Title: Mitochondrial chaperone BCS1 (Bcs1l) in Mus musculus

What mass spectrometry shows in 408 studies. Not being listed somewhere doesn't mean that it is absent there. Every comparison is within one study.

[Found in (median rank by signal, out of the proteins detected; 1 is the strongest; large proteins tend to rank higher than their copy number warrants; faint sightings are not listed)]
* mini-oocytes  rank 1300 of 6000 (1 study)
* fetal liver HSPCs  rank 1100 of 3800 (1 study)
* hepatoma cells  rank 1700 of 8600 (1 study)
* NSC-34 cells  rank 1500 of 6300 (1 study)
* brown adipose tissue  rank 1300 of 4300 (11 studies, middle half 1200 to 1500)
* left ventricle  rank 1400 of 4800 (5 studies, 1100 to 2600)
* heart infarct border zone  rank 1100 of 2900 (1 study)
* hepatocytes  rank 1700 of 7100 (2 studies, 1500 to 1900)
* heart  rank 1300 of 4200 (26 studies, middle half 1200 to 1800)
* cardiomyocytes  rank 890 of 1800 (3 studies, 600 to 1100)
* heart left ventricle  rank 1500 of 4600 (4 studies, 650 to 2200)
* left atrium  rank 1600 of 5300 (2 studies, 1400 to 1800)
* skeletal muscle fibers  rank 1000 of 1800 (1 study)
* nucleus accumbens  rank 1400 of 3400 (2 studies, 540 to 2300)
* ventral tegmental area  rank 1400 of 3200 (1 study)
* right ventricle  rank 1700 of 4900 (3 studies, 1500 to 2200)
* thalamus  rank 2300 of 8800 (1 study)
* primary neurons  rank 2400 of 9200 (1 study)
* colon epithelial cells  rank 2000 of 6800 (3 studies, 1900 to 3100)
* sperm  rank 1600 of 4200 (3 studies, 1300 to 1800)
* MH22a cells  rank 2000 of 6300 (1 study)
* right atrium  rank 1900 of 5500 (2 studies, 1600 to 2100)
* tibialis anterior muscle  rank 1400 of 3000 (1 study)
* gastric epithelial cells  rank 1700 of 4400 (1 study)
* kidney tubules  rank 2000 of 6100 (2 studies, 2000 to 2100)
* cerebral cortex  rank 2100 of 6300 (11 studies, middle half 2000 to 2800)
* brain  rank 2100 of 5800 (32 studies, middle half 1700 to 2800)
* triceps brachii muscle  rank 1200 of 2000 (1 study)
* T-cell blasts  rank 1800 of 4100 (1 study)
* colon epithelium (Mus musculus with Citrobacter rodentium)  rank 2200 of 6300 (1 study)
* dentate gyrus  rank 1900 of 4700 (1 study)
* corpus callosum  rank 2000 of 5100 (2 studies, 1300 to 2800)
* adipose tissue  rank 2300 of 6500 (1 study)
* hippocampus  rank 2000 of 4900 (30 studies, middle half 1700 to 2700)
* lens fiber cells  rank 1400 of 2300 (1 study)
* hypothalamus  rank 2300 of 6300 (5 studies, 1600 to 3000)
* diaphragm  rank 2300 of 6100 (1 study)
* prefrontal cortex  rank 2200 of 5600 (4 studies, 1200 to 2500)
* soleus muscle  rank 2000 of 4800 (5 studies, 1300 to 2600)
* striatum  rank 2300 of 6100 (6 studies, 1800 to 3800)
* gastrocnemius muscle  rank 1800 of 3800 (4 studies, 1400 to 2700)
* hippocampal neurons  rank 2500 of 7300 (2 studies, 2100 to 2900)
* mixed forebrain culture  rank 1700 of 3300 (1 study)
* brain endothelial cells  rank 2100 of 4900 (4 studies, 2000 to 2500)
* quadriceps muscle  rank 2000 of 4200 (2 studies, 1900 to 2100)
* distal colon  rank 2400 of 6000 (1 study)
* Y1 cells  rank 1800 of 3400 (1 study)
* T cells  rank 2400 of 6100 (1 study)
* gonadal adipose tissue  rank 2500 of 6400 (1 study)
* small intestine epithelium  rank 2200 of 4900 (1 study)
* pancreas  rank 2700 of 7400 (2 studies, 2500 to 2900)
* N9 microglia  rank 2500 of 6300 (1 study)
* cortical astrocytes  rank 2600 of 6500 (1 study)
* B16-F10 cells  rank 2700 of 7400 (1 study)
* aortic root  rank 1600 of 2400 (1 study)
* proximal colon  rank 2500 of 5900 (1 study)
* liver  rank 2400 of 5600 (57 studies, middle half 2100 to 3000)
* MIN6 cells  rank 3000 of 8300 (1 study)
* subcutaneous white adipose tissue  rank 2600 of 6100 (3 studies, 1300 to 3600)
* glomeruli  rank 3300 of 9700 (1 study)
* cortical cultures (Mus musculus with Human alphaherpesvirus 1)  rank 2100 of 4100 (1 study)
* skeletal muscle  rank 2000 of 3800 (7 studies, 1800 to 4500)
* immortalized macrophages  rank 2300 of 4900 (1 study)
* activated B cells  rank 2900 of 7800 (2 studies, 2700 to 3200)
* large intestine  rank 2900 of 7300 (1 study)
* spermatocytes  rank 2800 of 7000 (1 study)
* glomerulus  rank 2400 of 5000 (2 studies, 1400 to 3400)
* pancreatic islets  rank 3100 of 8400 (3 studies, 2900 to 3600)
* circle of Willis  rank 2200 of 4000 (1 study)
* cortical cultures  rank 2300 of 4200 (1 study)
* liver sinusoidal endothelial cells  rank 2800 of 6500 (1 study)
* iKras PDAC cells  rank 2500 of 5100 (1 study)
* testis  rank 3000 of 7200 (5 studies, 1200 to 5000)
* kidney  rank 2700 of 5800 (20 studies, middle half 2300 to 3200)
* IMG microglial cells  rank 3100 of 7700 (2 studies, 2700 to 3600)
* tendon  rank 2100 of 3600 (1 study)
* cultured hippocampal neurons  rank 2400 of 4400 (1 study)
* ileum  rank 2800 of 6100 (1 study)
* pancreatic cancer organoids  rank 2600 of 5100 (1 study)
* thoracic aorta  rank 3300 of 7900 (1 study)
* Neuro-2a cells  rank 3200 of 7200 (2 studies, 1900 to 4400)
* full-grown oocytes  rank 2400 of 4200 (1 study)
* small intestine  rank 2900 of 6000 (2 studies, 2400 to 3400)
* jejunum  rank 3300 of 7600 (2 studies, 1800 to 4800)
* forebrain  rank 3300 of 7600 (1 study)
* aorta  rank 2600 of 4800 (1 study)
* lung fibroblasts  rank 3200 of 7100 (1 study)
* stomach  rank 3300 of 7700 (3 studies, 2500 to 4800)
* cortex  rank 2800 of 5400 (2 studies, 2500 to 3100)
* cortical neurons  rank 3200 of 6900 (3 studies, 2900 to 4300)
* intestine  rank 2800 of 5300 (2 studies, 1800 to 3800)
* fibroblasts  rank 3100 of 6400 (2 studies, 2900 to 3200)
* cerebellum  rank 3100 of 6300 (6 studies, 1500 to 4200)
* muscle-tendon junction  rank 2300 of 3400 (1 study)
* microglia  rank 3300 of 7200 (4 studies, 1700 to 3600)
* subcutaneous adipose tissue  rank 3600 of 8700 (1 study)
* intestinal epithelial cells  rank 3300 of 7300 (1 study)
* hematopoietic progenitor cells  rank 3200 of 6600 (1 study)
* retina  rank 2900 of 5300 (6 studies, 2000 to 4500)
* muscle stem cells  rank 3300 of 6900 (1 study)
* colon  rank 3700 of 8800 (3 studies, 2900 to 4200)
* astrocytes  rank 3300 of 6800 (2 studies, 3200 to 3300)
* Hepa 1-6 cells  rank 3100 of 6100 (2 studies, 2300 to 3900)
* visceral adipose tissue  rank 3700 of 8700 (1 study)
* AML cells  rank 3000 of 5600 (1 study)
* spinal cord stem cell cultures  rank 2800 of 4900 (1 study)
* activated CD4+ T cells  rank 2700 of 4600 (2 studies, 2400 to 3100)
* BV-2 cells  rank 3400 of 7100 (2 studies, 2800 to 4000)
* round spermatids  rank 3400 of 7000 (1 study)
* liver-recruited macrophages  rank 2800 of 4600 (1 study)
* spleen  rank 3700 of 8100 (7 studies, 2400 to 4900)
* marginal zone B cells  rank 2900 of 4900 (1 study)
* CD8+ T cells  rank 3500 of 7100 (7 studies, 2500 to 5200)
* splenic marginal zone B cells  rank 2900 of 4900 (1 study)
* immortalized bone marrow-derived macrophages  rank 3300 of 6300 (1 study)
* spermatogonia  rank 3200 of 5900 (2 studies, 3100 to 3400)
* ML-1 cells  rank 3600 of 7000 (1 study)
* hippocampal CA pyramidal cell layer  rank 2600 of 3800 (1 study)
* splenic red pulp macrophages  rank 3400 of 6400 (1 study)
* LM3 cells  rank 3300 of 5800 (1 study)
* spinal cord macrophages  rank 3900 of 8400 (1 study)
* C2C12 cells  rank 3700 of 7200 (1 study)
* podocytes  rank 3700 of 7400 (1 study)
* lung  rank 3600 of 6800 (8 studies, middle half 3100 to 4400)
* spleen B cells  rank 3400 of 5900 (2 studies, 3200 to 3600)
* small cell lung cancer cells  rank 3400 of 5700 (1 study)
* peritoneal macrophages  rank 3700 of 6800 (1 study)
* lung adenocarcinoma cells  rank 3300 of 5500 (1 study)
* J774A.1 cells  rank 3500 of 5900 (1 study)
* intestinal organoids  rank 3400 of 5300 (2 studies, 3100 to 3700)
* embryonic stem cells  rank 3800 of 6800 (9 studies, middle half 3200 to 4400)
* ovary  rank 3900 of 6900 (2 studies, 3400 to 4400)
* natural killer cells  rank 3200 of 4600 (1 study)
* neural retina  rank 3700 of 6200 (2 studies, 2800 to 4700)
* cultured microglia  rank 4000 of 7000 (1 study)
* peritoneal exudate cells  rank 3300 of 4700 (1 study)
* sciatic nerve  rank 4000 of 7100 (2 studies, 3800 to 4300)
* dorsal root ganglion  rank 4200 of 7900 (3 studies, 3200 to 4300)
* neural progenitor cells  rank 3800 of 6300 (1 study)
* bone marrow  rank 4200 of 7600 (2 studies, 3600 to 4900)
* blood myeloid cells  rank 3800 of 6000 (1 study)
* BMA3.1A7 cells  rank 3600 of 5500 (1 study)
* embryonic fibroblasts  rank 4100 of 6900 (8 studies, middle half 3500 to 4200)
* blood progenitor cells  rank 4500 of 8300 (1 study)
* thymus  rank 4400 of 7800 (3 studies, 2400 to 5100)
* MutuDC cells  rank 4000 of 6400 (1 study)
* preosteoclasts  rank 3700 of 5600 (1 study)
* cancer-associated fibroblasts  rank 3800 of 5500 (1 study)
* B cells  rank 4200 of 6800 (2 studies, 4000 to 4300)
* pancreatic cancer cells  rank 4500 of 7100 (1 study)
* kidney glomerulus  rank 5000 of 8800 (1 study)
* bone marrow inflammatory monocytes  rank 4400 of 6700 (1 study)
* CD4+ T cells  rank 4500 of 7100 (3 studies, 3300 to 5100)
* embryo head  rank 4700 of 7400 (1 study)
* Th2 cells  rank 4700 of 7100 (1 study)
* gonadal white adipocytes  rank 4900 of 7600 (1 study)
* somites  rank 5100 of 7800 (1 study)
* posterior presomitic mesoderm  rank 5100 of 7400 (1 study)
* anterior presomitic mesoderm  rank 5200 of 7500 (1 study)

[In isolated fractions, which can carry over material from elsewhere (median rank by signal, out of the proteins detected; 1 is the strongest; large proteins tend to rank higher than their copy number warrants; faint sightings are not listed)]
* brain, mitochondria  rank 190 of 1900 (1 study)
* striatum, synaptic membranes  rank 240 of 3000 (1 study)
* T-cell blasts, exosomes  rank 380 of 3100 (1 study)
* T-cell blasts, T-cell immunological synaptosomes  rank 420 of 3300 (1 study)
* brown adipose tissue, mitochondria  rank 420 of 2900 (2 studies, 280 to 560)
* heart, mitochondria  rank 300 of 1300 (4 studies, 230 to 350)
* heart, integral membranes  rank 290 of 1100 (1 study)
* brown adipocytes, mitochondria  rank 540 of 3200 (1 study)
* heart, membranes  rank 630 of 3800 (2 studies, 470 to 780)
* hippocampus, autophagic vesicles  rank 500 of 1800 (1 study)
* forebrain, integral membranes  rank 530 of 1900 (1 study)
* brain, membranes  rank 880 of 4300 (2 studies, 820 to 940)
* striatum synaptosomes, synaptosomes  rank 740 of 2500 (1 study)
* brain, synaptic vesicles  rank 930 of 3100 (1 study)
* cerebral cortex, synaptosomes  rank 1400 of 6400 (2 studies, 1200 to 1600)
* hippocampus, synaptosomes  rank 1400 of 6400 (2 studies, 1300 to 1500)
* small intestinal epithelial cells, membranes  rank 1400 of 6400 (1 study)
* mesothelial cells, membranes  rank 1400 of 6000 (1 study)
* bone marrow, membranes  rank 1800 of 8500 (1 study)
* striatum, synaptosomes  rank 1800 of 7800 (1 study)
* liver, cytoplasm  rank 1700 of 6600 (1 study)
* brain microvessels, microvascular fragments  rank 2300 of 9100 (1 study)

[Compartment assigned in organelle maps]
* mitochondrion  cortical neurons, primary neurons, liver

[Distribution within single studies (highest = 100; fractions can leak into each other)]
* kidney 100, lung 14, spleen 13, thymus 8
* heart 100, brain 82, skeletal muscle 48, liver 46, down to bone marrow 25
* dorsal spinal cord 100, dorsal root ganglion 33, sciatic nerve 25, paw skin 14
* fractions of 4T1 cells: motile vesicles 100, blebbisomes 45, 2800 g pellet 37, large extracellular vesicles 7

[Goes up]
* LPS + IL-4 stimulation vs naive, in primary B cells from mouse lymph nodes, activated in culture: 2-fold (n=3)
* 4 weeks vs 1 week of age, in brain of C57BL/6J mice: 2-fold (n=9)
* CD3/CD28 activation for 48 h vs non-stimulated, empty vector, in primary CD4+ T cells from mice transduced with an empty vector: 1.6-fold (n=4)
* CYLD-deficient vs wild-type, day 4 of reprogramming, in mouse embryonic fibroblasts and early iPSC colonies during reprogramming with Yamanaka factors: 1.6-fold (n=3)
* Elp3 knockout vs control, both with 50 nM rapamycin, in mouse EPP2 pancreatic cancer cells with doxycycline-induced Cas9: 1.5-fold (n=5)
* fish-oil omega-3 diet vs control high-fat diet, in muscle-specific Taz knockout, in gastrocnemius muscle of adult male mice: 1.6-fold (n=5)
* Ssbp1 knockout vs control, in ultrapure mitochondria isolated from hearts of 17-week-old mice: 1.3-fold (n=5)
* Mterf4 knockout vs control, in Percoll-purified mitochondria from hearts of mice: 2-fold (n=4)
* day 4 neutrophils vs day 0 progenitors, control cells, in neutrophils differentiated from mouse Hoxb8 cells for 4 days vs mouse Hoxb8 cell-derived progenitors, before differentiation: 2-fold (n=3)
* 4 weeks vs 1 week of age, in kidney of C57BL/6J mice: 2-fold (n=10)
* NPLC0393 vs no NPLC0393, both with CCl4, in liver of male C57BL/6 mice: 1.4-fold (n=3)
* IMT vs vehicle, both on a high-fat diet, in liver tissue of adult male C57BL/6N mice on a high-fat diet: 2.1-fold (n=3)
* IMT vs vehicle, both on a high-fat diet, in ultrapure mitochondria isolated from liver of adult male C57BL/6N mice on a high-fat diet: 1.5-fold (n=3)
* liver-specific Lonp1 knockout vs wild type, in liver of mice: 1.9-fold (n=3)
* p62 T352A knock-in vs p62 wild type, both with hepatocyte Atg7 knockout, in cytoplasmic fraction of livers from 3-month-old C57BL/6 mice: 1.5-fold
* 4F mini-oocytes (day 21) vs in vivo fully grown oocytes, in oocyte-like cells (mini-oocytes) induced in culture from mouse embryonic stem cells vs fully grown oocytes collected from ovaries of mice: 4.2-fold (n=3)
* 8F mini-oocytes (day 21) vs in vivo fully grown oocytes, in oocyte-like cells (mini-oocytes) induced in culture from mouse embryonic stem cells vs fully grown oocytes collected from ovaries of mice: 3.8-fold (n=3)
* cold (5 °C) vs thermoneutral (30 °C), 3 weeks, in subcutaneous white adipose tissue of male C57BL/6J mice: 2.1-fold (n=5)

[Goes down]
* anti-CD40 + IL-4 (40 h) vs naive, in B cells purified from lymph nodes of adult C57BL/6 mice: 1.5-fold (n=3)
* anti-IgM + IL-4 (40 h) vs naive, in B cells purified from lymph nodes of adult C57BL/6 mice: 1.5-fold (n=3)
* high-fat diet vs normal chow diet, in interscapular brown adipose tissue of mice: 1.6-fold (n=4)
* wild-type C. rodentium-attached cells (6 dpi) vs uninfected, in EpCAM+ colonic epithelial cells sorted from distal colon of C57BL/6 mice: 1.3-fold (n=3)
* ZNG1 mutant vs wild type, both with Beng50, in cultured mouse cells with mutant ZNG1 vs cultured mouse cells with wild-type ZNG1: 1.7-fold (n=4)
* Usp30 knockout vs wild type, both restimulated with anti-CD3 for 4.5 h, in in vitro activated cytotoxic T lymphocytes from mouse, maintained in IL-2: 5.5-fold (n=4)
* muscle-specific Taz knockout vs wild type, both on high-fat control diet, in gastrocnemius muscle of adult male mice: 2-fold (n=5)
* heterozygous Chchd10 mutant knock-in vs wild type, in heart tissue of mice: 1.8-fold (n=4)
* Rbm20 R636Q knock-in vs wild type, in NP-40 soluble fraction of left ventricles of 14-17 week old mice: 1.3-fold (n=6)
* CCl4 vs olive oil control, in liver of male C57BL/6 mice: 1.4-fold (n=3)
* Neisseria OMVs (50 µg/mL, 24 h) vs PBS, in mouse macrophages in culture: 1.7-fold (n=3)
* postnatal day 5 vs day 2, in oocytes isolated from mouse ovaries: 3-fold (n=6)
* Pkp2 conditional knockout vs control, in right ventricle of mice: 1.4-fold (n=5)

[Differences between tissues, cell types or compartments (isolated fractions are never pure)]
* MoVes vs large EVs, in extracellular vesicles from mouse 4T1 breast cancer cells: 13-fold higher (n=3)
* isolated brain endothelial cells vs full brain tissue, in Mus musculus: 1.7-fold lower (n=4)
* dorsal spinal cord vs dorsal root ganglia, in Mus musculus: 3-fold higher (n=6)
* kidney vs liver, ZT4, in Mus musculus nuclear extract: 1.9-fold lower (n=3)
* left atrium vs left ventricle, in heart tissue of mice: 2.1-fold higher (n=3)
* lung vs kidney, in Mus musculus: 7.3-fold lower (n=3)
* outer nuclear layer vs photoreceptor segments, in control mice, in Mus musculus: 4.6-fold lower (n=6)
* TIS vs parental cell lysate, in Mus musculus T-cell blasts: 2.9-fold higher (n=3)
* exosomes vs parental cell lysate, in Mus musculus T-cell blasts: 22-fold higher (n=3)
* TIS vs parental cell lysate, in Mus musculus T-cell blasts: 16-fold higher (n=3)